Protein fem-1 homolog B (Fem1b), Rattus norvegicus

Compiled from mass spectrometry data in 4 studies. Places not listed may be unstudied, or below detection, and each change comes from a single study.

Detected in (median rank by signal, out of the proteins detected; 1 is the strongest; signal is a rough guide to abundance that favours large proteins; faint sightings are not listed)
* cultured neuronal cells [#2800 of 6300 (1 study)]
* heart primordium [#3500 of 7200 (1 study)]
* primitive heart tube [#4000 of 7100 (1 study)]
* INS-1E cells [#6400 of 10000 (1 study)]

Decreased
* thapsigargin 200 nM (24 h) vs untreated — rat INS-1E insulinoma cells — 1.3-fold (n=2)

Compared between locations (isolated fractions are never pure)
* cytoplasm vs total lysate — Rattus norvegicus INS-1E cells — 1.6-fold higher (n=3)